== IDE, Insulin-degrading enzyme in Bos taurus ==

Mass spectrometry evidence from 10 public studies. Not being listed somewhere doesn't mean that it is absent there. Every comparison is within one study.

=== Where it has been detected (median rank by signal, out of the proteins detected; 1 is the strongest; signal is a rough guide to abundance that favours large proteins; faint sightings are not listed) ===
- submandibular gland | rank 620 of 3100 (1 study)
- MDBK cells | rank 690 of 3100 (1 study)
- MDBK cells (Bos taurus with Caprine alphaherpesvirus 1) | rank 720 of 3100 (1 study)
- kidney | rank 1200 of 5200 (1 study)
- granulosa cells | rank 1100 of 4100 (1 study)
- rumen epithelium | rank 1100 of 3000 (1 study)
- endometrial epithelial cells | rank 1100 of 1700 (1 study)
- blastocyst | rank 1300 of 2300 (1 study)
- sperm | rank 1400 of 2500 (1 study)
- arcuate nucleus | rank 2000 of 4300 (1 study)
- myoblasts | rank 2100 of 4800 (1 study)